his-7 (1-(5-phosphoribosyl)-5-[(5-phosphoribosylamino)methylideneamino] imidazole-4-carboxamide isomerase), Neurospora crassa [Q7RXQ8]

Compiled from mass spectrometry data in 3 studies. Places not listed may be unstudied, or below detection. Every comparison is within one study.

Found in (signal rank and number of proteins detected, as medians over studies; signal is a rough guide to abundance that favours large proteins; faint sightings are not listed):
conidia	#710 of 3600 (1 study)
cultured cells	#860 of 3200 (2 studies, 730 to 990)
mycelium	#1200 of 3600 (1 study)